## Profilin-1 (PFN1), Bos taurus

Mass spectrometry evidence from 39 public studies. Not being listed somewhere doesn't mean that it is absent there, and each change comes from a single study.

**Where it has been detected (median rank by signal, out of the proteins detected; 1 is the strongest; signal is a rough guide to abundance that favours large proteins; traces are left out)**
- peripheral blood lymphocytes; rank 24 of 1900 (1 study)
- submandibular gland; rank 43 of 3100 (1 study)
- myoblasts; rank 55 of 4800 (1 study)
- milk somatic cells; rank 33 of 1500 (1 study)
- endometrial epithelial cells; rank 62 of 1700 (1 study)
- granulosa cells; rank 130 of 4100 (1 study)
- testis; rank 170 of 4400 (1 study)
- blood serum; rank 53 of 400 (1 study)
- soft palate epithelial cells (Bos taurus with Foot-and-mouth disease virus); rank 140 of 2400 (1 study)
- MDBK cells; rank 160 of 3100 (1 study)
- rumen wall; rank 69 of 560 (1 study)
- MDBK cells (Bos taurus with Caprine alphaherpesvirus 1); rank 160 of 3100 (1 study)
- corpus luteum; rank 120 of 1700 (1 study)
- kidney; rank 220 of 5200 (1 study)
- rumen epithelium; rank 180 of 3000 (1 study)
- cumulus cells; rank 170 of 2100 (1 study)
- foodcrust; rank 56 of 230 (1 study)
- arcuate nucleus; rank 310 of 4300 (1 study)
- anterior pituitary; rank 310 of 3800 (1 study)
- blastocyst; rank 230 of 2200 (2 studies, 53 to 420)
- liver; rank 150 of 720 (1 study)
- skeletal muscle; rank 180 of 940 (1 study)
- embryo; rank 280 of 1700 (1 study)
- vitreous humor; rank 280 of 1200 (1 study)
- longissimus thoracis muscle; rank 210 of 600 (1 study)
- 4-6 cell embryo; rank 360 of 1600 (1 study)
- 8-12 cell embryo; rank 360 of 1600 (1 study)
- milk; rank 220 of 410 (2 studies, 160 to 270)
- milk (Bos mutus with Bos taurus); rank 230 of 410 (1 study)
- oocytes; rank 320 of 700 (2 studies, 180 to 460)
- cerebral cortex; rank 430 of 1200 (1 study)
- cottage cheese (microbial community with Bos taurus); rank 390 of 700 (1 study)
- sperm; rank 1100 of 2500 (1 study)

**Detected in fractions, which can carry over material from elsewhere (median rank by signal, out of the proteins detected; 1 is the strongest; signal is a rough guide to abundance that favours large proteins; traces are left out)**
- BL20 cells, extracellular vesicles (Bos taurus with Theileria annulata); rank 60 of 810 (1 study)
- lens cortex, soluble fraction; rank 58 of 710 (1 study)
- lens cortex, insoluble fraction; rank 120 of 1200 (1 study)
- uterine fluid, extracellular vesicles; rank 160 of 2100 (1 study)
- milk, extracellular vesicles; rank 100 of 500 (1 study)
- bone, guanidine HCl extract; rank 140 of 620 (1 study)
- fetal bovine serum, small extracellular vesicles; rank 190 of 800 (1 study)
- heart, mitochondria; rank 620 of 3500 (1 study)
- oviduct, decellularized extracellular matrix; rank 710 of 2500 (1 study)
- rod outer segments, membranes; rank 800 of 2900 (1 study)

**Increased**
- estrous cycle day >18 vs day 13-17 (regression), in corpus luteum of German Fleckvieh dairy cows: 1.8x (n=8)
- heat inactivation after EV depletion vs no heat inactivation, in small extracellular vesicles isolated by ultracentrifugation from foetal bovine serum: 4.8x (n=3)
- heat inactivation after EV depletion vs heat inactivation before EV depletion, in small extracellular vesicles isolated by ultracentrifugation from foetal bovine serum: 1.9x (n=3)